Myosin regulatory light chain 12B (Myl12b), Mus musculus (entries 1 to 201 of 403)

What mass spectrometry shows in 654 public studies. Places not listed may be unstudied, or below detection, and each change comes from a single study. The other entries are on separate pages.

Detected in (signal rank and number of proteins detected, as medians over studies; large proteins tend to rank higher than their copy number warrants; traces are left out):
liver-recruited macrophages | no. 15 of 4600 (1 study)
kidney glomerulus | no. 45 of 8800 (1 study)
calvarial osteoblasts | no. 47 of 4800 (1 study)
colon (Mus musculus with Citrobacter rodentium) | no. 54 of 4700 (1 study)
forearm bone | no. 66 of 6400 (1 study)
pelvis | no. 70 of 6100 (1 study)
splenic red pulp macrophages | no. 84 of 6400 (1 study)
spinal cord stem cell cultures | no. 100 of 7700 (1 study)
γδT17 cells | no. 99 of 6100 (1 study)
calvaria | no. 87 of 4600 (1 study)
pericytes | no. 96 of 5000 (1 study)
C2C12 myotubes | no. 83 of 3700 (4 studies, 9 to 180)
intestinal epithelial cells | no. 140 of 7300 (1 study)
glomerulus | no. 100 of 4100 (4 studies, 74 to 230)
jejunum | no. 120 of 5400 (3 studies, 120 to 160)
alveolar macrophages | no. 110 of 4000 (1 study)
mIMCD3 cells | no. 130 of 5400 (1 study)
thoracic aorta | no. 120 of 4400 (2 studies, 44 to 190)
cecal submucosal edema | no. 81 of 2100 (1 study)
large intestine | no. 160 of 7300 (1 study)
bone marrow neutrophils | no. 110 of 3700 (4 studies, 39 to 460)
intestinal crypts | no. 130 of 3800 (2 studies, 110 to 140)
lung neutrophils | no. 130 of 4000 (2 studies, 99 to 160)
spleen T cells | no. 130 of 3300 (1 study)
trachea | no. 80 of 1300 (1 study)
small cell lung cancer cells | no. 170 of 5700 (1 study)
peritoneal macrophages | no. 190 of 6800 (1 study)
lung | no. 160 of 5000 (19 studies, middle half 70 to 380)
cardiac outflow tract | no. 180 of 6200 (1 study)
thymus | no. 210 of 7800 (3 studies, 110 to 310)
superior mesenteric artery | no. 120 of 2400 (1 study)
hepatoma cells | no. 220 of 8600 (1 study)
cerebral microvessels | no. 120 of 2300 (1 study)
embryonic fibroblasts | no. 170 of 5000 (21 studies, middle half 95 to 390)
gonadal white adipocytes | no. 220 of 7600 (1 study)
circle of Willis | no. 160 of 4000 (1 study)
lung adenocarcinoma cells | no. 190 of 5500 (1 study)
spleen | no. 200 of 5700 (12 studies, middle half 130 to 410)
aorta | no. 170 of 4000 (4 studies, 23 to 690)
sublingual gland | no. 170 of 3900 (1 study)
blastocyst | no. 200 of 5200 (2 studies, 22 to 370)
glomeruli | no. 280 of 9700 (1 study)
J774A.1 cells | no. 220 of 5900 (1 study)
late 1-cell embryo | no. 210 of 5200 (2 studies, 190 to 230)
CD4+ T cells | no. 240 of 6100 (7 studies, 160 to 3100)
granulosa cells | no. 180 of 3200 (1 study)
fetal liver HSPCs | no. 200 of 3800 (1 study)
spinal cord macrophages | no. 290 of 8400 (1 study)
intestinal villus | no. 100 of 1000 (1 study)
MII oocytes | no. 240 of 5200 (2 studies, 190 to 290)
monocytic MDSCs | no. 140 of 1900 (1 study)
late 2-cell embryo | no. 240 of 5200 (2 studies, 200 to 280)
distal colon | no. 260 of 6000 (1 study)
abscess interface (Mus musculus with Staphylococcus aureus) | no. 160 of 2200 (1 study)
blood basophils | no. 220 of 3700 (1 study)
Paneth cells | no. 250 of 4600 (1 study)
gonadal adipose tissue | no. 300 of 6400 (1 study)
tenocytes | no. 290 of 6200 (1 study)
cytotoxic T cells | no. 310 of 6800 (3 studies, 270 to 340)
Paneth cells (Mus musculus with Salmonella enterica) | no. 250 of 4600 (1 study)
CGR8 cells | no. 290 of 6000 (1 study)
neuroblastoma tumor | no. 340 of 8200 (2 studies, 340 to 350)
lung tumor | no. 270 of 5000 (2 studies, 94 to 450)
hematopoietic stem cells | no. 150 of 1500 (3 studies, 140 to 690)
pancreatic cancer organoids | no. 280 of 5100 (1 study)
stomach | no. 340 of 7700 (3 studies, 230 to 360)
bone marrow myeloid cells | no. 68 of 300 (1 study)
spleen B cells | no. 300 of 5900 (2 studies, 260 to 360)
small intestine | no. 280 of 5200 (3 studies, 120 to 430)
naive CD4+ T cells | no. 230 of 3500 (4 studies, 160 to 370)
gastric epithelial cells | no. 260 of 4400 (1 study)
femur | no. 250 of 3700 (2 studies, 60 to 440)
BMA3.1A7 cells | no. 300 of 5500 (1 study)
anterior presomitic mesoderm | no. 360 of 7500 (1 study)
proximal colon | no. 330 of 5900 (1 study)
kidney abscess (Mus musculus with Staphylococcus aureus) | no. 200 of 2100 (1 study)
posterior presomitic mesoderm | no. 380 of 7400 (1 study)
mesangial cells | no. 260 of 3500 (1 study)
fibroblasts | no. 410 of 7900 (1 study)
GT1-7 cells | no. 280 of 3700 (1 study)
bone marrow-derived macrophages | no. 280 of 3500 (9 studies, middle half 190 to 350)
somites | no. 410 of 7500 (1 study)
leukemia stem cells | no. 370 of 6100 (2 studies, 340 to 390)
MPC3 cells | no. 240 of 2500 (1 study)
MEF cells | no. 340 of 5100 (1 study)
subcutaneous white adipose tissue | no. 380 of 5900 (2 studies, 370 to 380)
skin | no. 250 of 2600 (3 studies, 210 to 270)
RAW264.7 cells | no. 370 of 5300 (3 studies, 300 to 510)
oocytes | no. 270 of 2800 (6 studies, 210 to 690)
bone marrow | no. 310 of 3500 (2 studies, 180 to 440)
visceral adipose tissue | no. 420 of 6300 (2 studies, 170 to 660)
activated B cells | no. 470 of 7800 (2 studies, 460 to 480)
podocytes | no. 400 of 5500 (2 studies, 41 to 760)
CD8+ T cells | no. 440 of 6600 (11 studies, middle half 200 to 780)
intestinal dendritic cells | no. 130 of 580 (1 study)
MutuDC cells | no. 400 of 5200 (1 study)
C2C12 myoblasts | no. 230 of 1700 (1 study)
B cells | no. 470 of 7000 (2 studies, 240 to 700)
tear fluid | no. 210 of 1300 (2 studies, 190 to 230)
head | no. 460 of 5800 (1 study)
intestine | no. 470 of 6000 (4 studies, 59 to 1000)
LSK hematopoietic stem and progenitor cells | no. 240 of 1500 (1 study)
T cells | no. 410 of 4500 (2 studies, 300 to 530)
cortical GFP-negative cells | no. 390 of 3900 (2 studies, 320 to 450)
pancreatic islets | no. 520 of 7000 (4 studies, 290 to 1200)
NIH-3T3 cells | no. 420 of 4600 (6 studies, 83 to 500)
intestinal crypt (Paneth cell-enriched) | no. 200 of 1000 (1 study)
activated T cells | no. 300 of 2300 (1 study)
sciatic nerve | no. 400 of 3900 (2 studies, 150 to 650)
CLU177 cells | no. 410 of 4100 (1 study)
oocytes and preimplantation embryos | no. 330 of 2600 (1 study)
colonic mucus | no. 250 of 1500 (1 study)
embryo | no. 480 of 5400 (2 studies, 390 to 570)
3T3-L1 adipocytes | no. 360 of 3000 (1 study)
periodontal ligament | no. 150 of 500 (1 study)
Neuro-2a cells | no. 400 of 3500 (3 studies, 380 to 530)
spinal cord neural stem cells | no. 500 of 5400 (1 study)
cochlea | no. 250 of 1300 (1 study)
blood progenitor cells | no. 650 of 8300 (1 study)
cortical neurons (Mus musculus with West Nile virus) | no. 500 of 4800 (1 study)
bronchoalveolar lavage fluid | no. 320 of 1900 (2 studies)
ovary | no. 620 of 6900 (2 studies, 390 to 840)
primary myoblasts | no. 530 of 5000 (2 studies, 130 to 930)
intestinal smooth muscle | no. 230 of 960 (1 study)
kidney tubules | no. 580 of 6100 (2 studies, 430 to 730)
lymph node T cells | no. 630 of 7000 (1 study)
cancer-associated fibroblasts | no. 570 of 5500 (1 study)
naive CD8+ T cells | no. 500 of 4300 (1 study)
astrocytes | no. 640 of 6800 (2 studies, 570 to 710)
diaphragm | no. 600 of 6100 (1 study)
saliva | no. 410 of 2700 (1 study)
microglia | no. 600 of 6000 (9 studies, middle half 170 to 970)
immortalized bone marrow-derived macrophages | no. 500 of 3900 (4 studies, 360 to 600)
pancreas | no. 670 of 7000 (3 studies, 600 to 1900)
prostate | no. 450 of 3100 (2 studies, 410 to 480)
spinal cord | no. 480 of 3400 (4 studies, 330 to 950)
colon | no. 470 of 3200 (10 studies, middle half 300 to 560)
ileum | no. 330 of 1600 (3 studies, 270 to 540)
muscle satellite cells | no. 430 of 2700 (1 study)
kidney | no. 600 of 5200 (23 studies, middle half 420 to 1100)
Ba/F3 cells | no. 450 of 2900 (1 study)
cortical cultures | no. 430 of 2700 (2 studies, 65 to 800)
submandibular gland | no. 520 of 3900 (1 study)
embryonic cerebral cortex | no. 620 of 5300 (1 study)
myeloid-derived suppressor cells | no. 160 of 340 (1 study)
cortico-hippocampal neurons | no. 520 of 3800 (1 study)
cerebellum | no. 510 of 3500 (8 studies, middle half 470 to 620)
neocortex | no. 630 of 5100 (1 study)
activated splenocytes | no. 620 of 5000 (1 study)
ileum (Mus musculus with Schistosoma mansoni) | no. 290 of 1100 (1 study)
immortalized macrophages | no. 620 of 4900 (1 study)
aortic arch | no. 390 of 1900 (2 studies, 34 to 750)
subcutaneous adipose tissue | no. 700 of 6200 (2 studies, 340 to 1100)
dentate gyrus | no. 550 of 3800 (2 studies, 500 to 600)
Pfa1 embryonic fibroblasts | no. 400 of 1900 (1 study)
hippocampal graft (Homo sapiens with Mus musculus) | no. 800 of 7600 (1 study)
cardiac endothelial cells | no. 430 of 2100 (1 study)
cortical neurons | no. 690 of 5200 (4 studies, 350 to 1100)
thalamus | no. 910 of 8800 (1 study)
neural stem cells | no. 580 of 3600 (4 studies, 320 to 830)
tibialis anterior muscle | no. 490 of 2400 (2 studies, 350 to 630)
hepatocytes | no. 800 of 6600 (3 studies, 770 to 2000)
AML12 cells | no. 750 of 5800 (2 studies, 210 to 1300)
retinal progenitor cells | no. 690 of 4700 (1 study)
humerus | no. 160 of 240 (1 study)
brain | no. 720 of 5000 (38 studies, middle half 620 to 1200)
cultured microglia | no. 860 of 7000 (1 study)
preosteoclasts | no. 770 of 5600 (1 study)
spermatogonia | no. 810 of 5900 (2 studies, 560 to 1100)
T-cell blasts | no. 680 of 4100 (1 study)
neural progenitor cells | no. 510 of 2400 (3 studies, 370 to 520)
brain endothelial cells | no. 640 of 3700 (4 studies, 230 to 760)
embryonic stem cells | no. 780 of 5400 (12 studies, middle half 540 to 1000)
cecum | no. 700 of 4200 (1 study)
colon enterocytes | no. 420 of 1500 (1 study)
cortex | no. 700 of 4200 (3 studies, 670 to 2300)
frontal cortex | no. 590 of 2800 (2 studies, 570 to 610)
brainstem | no. 790 of 5000 (2 studies, 510 to 1100)
colon absorptive progenitor cells | no. 460 of 1600 (1 study)
RIL-175 cells | no. 500 of 1900 (1 study)
amniotic fluid | no. 260 of 530 (1 study)
lung fibroblasts | no. 990 of 7100 (1 study)
lymph node fibroblastic reticular cells | no. 630 of 2800 (1 study)
testis | no. 1000 of 7200 (5 studies, 480 to 1800)
colon crypt stem cells | no. 490 of 1600 (1 study)
hypothalamus | no. 890 of 5100 (8 studies, middle half 830 to 910)
striatum | no. 900 of 5100 (7 studies, 640 to 1000)
liver | no. 840 of 4500 (78 studies, middle half 620 to 1100)
left ventricle | no. 870 of 4800 (4 studies, 550 to 2800)
hippocampus | no. 820 of 4200 (38 studies, middle half 630 to 970)
epididymal white adipose tissue | no. 870 of 4600 (2 studies, 410 to 1300)
kidney cortex | no. 540 of 1700 (2 studies, 320 to 750)
prefrontal cortex | no. 920 of 5100 (3 studies, 690 to 2400)
gonadal white adipose tissue | no. 420 of 1000 (1 study)
glomerular endothelial cells | no. 820 of 4000 (1 study)
Hepa 1-6 cells | no. 1000 of 6100 (2 studies, 250 to 1800)
cortical cultures (Mus musculus with Human alphaherpesvirus 1) | no. 840 of 4100 (1 study)
brown adipose tissue | no. 940 of 5200 (6 studies, 540 to 1200)
cerebral cortex | no. 870 of 4400 (12 studies, middle half 590 to 1100)
Th17 cells | no. 900 of 4600 (2 studies, 380 to 1400)
hippocampal CA pyramidal cell layer | no. 820 of 3800 (1 study)